Lipids of the heart in sedentary adult female F344 rats (reversed-phase LC-MS, negative mode)

Hearts were taken from adult female Fischer 344 rats, about six months old, that served as sedentary controls in an endurance training study. For eight weeks these rats were placed in a stationary treadmill lane for 15 minutes a day, five days a week. Lipids were extracted from powdered whole heart with isopropanol and measured by untargeted reversed-phase LC-MS in negative ion mode.

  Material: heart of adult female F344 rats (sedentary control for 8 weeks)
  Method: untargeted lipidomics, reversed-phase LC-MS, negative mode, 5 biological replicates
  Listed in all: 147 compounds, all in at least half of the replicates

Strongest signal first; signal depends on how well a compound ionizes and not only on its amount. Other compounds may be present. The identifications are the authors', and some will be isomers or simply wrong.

Rank	Name
1	PC 18:0_20:4
2	PE 18:0_22:6
3	PE 18:0_20:4
4	PE O-38:7
5	PC 16:0_20:4
6	PE 16:0_22:6
7	PE O-18:1/20:4
8	PE O-16:1/20:4
9	PE 18:0_22:5
10	PE O-18:2/20:4 or PE O-16:1/22:5
11	PE O-40:7
12	PC 38:6
13	PC 16:0_18:1
14	PC 18:0_22:6
15	PC 18:0_18:2
16	PI 18:0_20:4
17	PE O-40:8
18	PE 16:0_20:4
19	PC 16:0_18:2
20	PC 16:0_20:1 or PC 18:0_18:1
21	PC 38:5
22	PE 16:0_22:5 or PE 18:1_20:4
23	PC 16:0_16:0
24	PE 18:0_18:2
25	PE 18:1_22:6 or PE 18:0_22:7
26	PS 18:0_22:6
27	PC 18:0_22:5
28	PC 18:2_20:4
29	SM 40:1;O2
30	PC O-16:1/20:4
31	PE 18:2_22:6
32	LPC 18:0
33	CL 72:8
34	SM 42:1;O2
35	PE O-18:1/22:5
36	SM 34:1;O2
37	PE 18:0_22:4
38	PE O-16:1/22:4
39	SM 36:1;O2
40	SM 38:1;O2
41	SM 42:2;O2
42	PE 18:0_18:1
43	PC 18:1_18:2
44	PC 20:4_20:4
45	PE 38:5
46	PC 18:0_22:4
47	PC 16:0_18:0
48	PE 16:0_18:2
49	PE O-18:1/22:4
50	PE 16:0_18:1
51	LPC 16:0
52	PI 18:0_18:2
53	PC 16:0_22:4
54	Cer 42:1;O2
55	PE 18:2_20:4
56	PS O-20:3/20:4
57	PE O-18:2/22:5
58	PE 18:1_18:2
59	PG 16:0_18:2
60	PE 19:0_20:4
61	PE O-16:1/22:5
62	PS 18:0_18:1
63	PG 18:0_18:2
64	PS 18:0_22:5
65	PC 16:0_22:5 or PC 18:1_20:4
66	PE 17:0_22:6
67	SM 40:2;O2
68	PC 17:0_20:4
69	PE O-18:1/18:2
70	CL 76:12
71	PC 18:0_20:3
72	PC 18:1_22:6
73	Cer 42:2;O2
74	PC 18:2/18:2
75	PE O-18:3_20:4
76	PE 16:0_22:4
77	CL 74:10
78	PS 18:0_22:4
79	PE O-17:1_20:4
80	PE O-16:2/18:0 or PE O-18:2/16:0
81	PI 18:1_20:4
82	PE O-16:1_18:2
83	PE O-39:7
84	Cer 41:1;O2
85	PE P-20:0/20:4
86	Cer 40:1;O2
87	SM 39:1;O2
88	SM 41:2;O2
89	PE 18:2_22:5
90	PC O-20:5/20:4
91	PE 18:2/18:2
92	PE 18:0_20:3
93	CL 72:6
94	SM 42:3;O2
95	PE O-18:0/18:2
96	LPC 20:4
97	PI 16:0_20:4
98	PE 19:0_22:6
99	PE 17:0_20:4
100	PE O-16:0/22:5
101	CL 74:11
102	Cer 38:1;O2
103	PC 32:1
104	PI 18:0_22:5
105	LPE 18:0
106	PE 16:0_18:0
107	PC 18:0_20:2
108	Cer 36:1;O2
109	PC 19:0_20:4
110	PC 18:2_22:5
111	PC 16:1_20:4
112	PI 18:0_22:6
113	PE O-18:2/18:2
114	PC P-18:1/20:4
115	PS 18:0_18:2
116	PI 18:1_18:2
117	Cer 34:1;O2
118	SM 36:2;O2
119	PE 22:4_22:6
120	PC 16:0_20:5
121	PC 14:0_16:0
122	PS O-20:3/22:4
123	Cer 40:2;O2
124	Cer 41:2;O2
125	PC 15:0_20:4
126	SM 40:0;O3
127	PE O-20:1/22:6
128	PS O-18:3/22:4
129	PG 16:0_20:4
130	PE O-17:1/20:4
131	LPE 20:0
132	PE 16:0_16:0
133	PE 20:4_22:6
134	PS 20:4_20:4
135	PC 20:4_22:6
136	PG 18:2_22:6
137	PI 16:0_18:2
138	PE 18:0/18:0
139	PC O-16:1_16:0
140	PC 14:0_20:4
141	PC 17:0_22:6
142	PE O-18:0/22:4
143	SM 43:1;O2
144	PC 17:0_18:2
145	LPE O-15:0
146	PG 18:0_22:6
147	PE O-39:5

The top of the list is dominated by phosphatidylcholines and phosphatidylethanolamines carrying arachidonic (20:4) or docosahexaenoic (22:6) acid, together with ether-linked (plasmalogen-type) PE species, a pattern typical of cardiac membranes. Cardiolipin 72:8, a mitochondrial lipid consistent with the tetralinoleoyl form that predominates in heart, is also prominent. Ionization efficiency differs between lipid classes, so positions should be compared mainly within a class.